PE O-18:0_20:2

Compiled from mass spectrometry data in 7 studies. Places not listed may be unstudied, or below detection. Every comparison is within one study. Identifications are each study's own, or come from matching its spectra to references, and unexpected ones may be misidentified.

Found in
- 1771 cells (Canis lupus familiaris): 1 study
- Abram cells (Canis lupus familiaris): 1 study
- Angus cells (Canis lupus familiaris): 1 study
- Bliley cells (Canis lupus familiaris): 1 study
- C2 cells (Canis lupus familiaris): 1 study
- CML10C2 cells (Canis lupus familiaris): 1 study
- CML6M cells (Canis lupus familiaris): 1 study
- CMT12 cells (Canis lupus familiaris): 1 study
- CMT27 cells (Canis lupus familiaris): 1 study
- CTAC cells (Canis lupus familiaris): 1 study
- Cindy-HSA cells (Canis lupus familiaris): 1 study
- D17 cells (Canis lupus familiaris): 1 study
- DH82 cells (Canis lupus familiaris): 1 study
- Den-HSA cells (Canis lupus familiaris): 1 study
- Gracie cells (Canis lupus familiaris): 1 study
- HMPOS cells (Canis lupus familiaris): 1 study
- Jones cells (Canis lupus familiaris): 1 study
- McKinley cells (Canis lupus familiaris): 1 study
- OS24 cells (Canis lupus familiaris): 1 study
- OSA8 cells (Canis lupus familiaris): 1 study
- PARKS cells (Canis lupus familiaris): 1 study
- SB cells (Canis lupus familiaris): 1 study
- STSA-1 cells (Canis lupus familiaris): 1 study
- Tyler1 cells (Canis lupus familiaris): 1 study
- Tyler2 cells (Canis lupus familiaris): 1 study
- Yamane cells (Canis lupus familiaris): 1 study
- whole body (Haemonchus contortus): 1 study
- MCF-7 cells (Homo sapiens): 1 study
- A549 cells (Homo sapiens): 1 study
- bone marrow-derived macrophages (Mus musculus): 1 study
- liver (Mus musculus): 1 study
- CD8+ T cells (Mus musculus): 1 study

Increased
- bone marrow-derived macrophages from male C57BL/6J mice; TLR2 ligand (48 h) vs untreated: 1.5× (n=4)
- bone marrow-derived macrophages from male C57BL/6J mice; TLR7 ligand (48 h) vs untreated: 1.6× (n=4)
- bone marrow-derived macrophages from male C57BL/6J mice; TLR9 ligand (48 h) vs untreated: 1.8× (n=4)
- bone marrow-derived macrophages from male C57BL/6J mice; TLR2 ligand (48 h) vs no ligand, both preloaded with acetylated LDL: 1.8× (n=4); this study has 2 more such comparisons
- bone marrow-derived macrophages differentiated in culture from C57BL/6J mice; TLR4 ligand (48 h) vs untreated: 1.5× (n=4)
- bone marrow-derived macrophages differentiated in culture from C57BL/6J mice; TLR7 ligand (48 h) vs untreated: 1.6× (n=4)
- bone marrow-derived macrophages from C57BL/6J mice, wild-type; TLR4 ligand plus interferon-gamma vs untreated: 1.7× (n=4)
- activated OT-I CD8+ T cells from mice expanded in culture; phosphoethanolamine (3 days) vs control medium: 1.6× (n=5)
- activated OT-I CD8+ T cells from mice expanded in culture; phosphoethanolamine (5 days) vs control medium: 2× (n=5)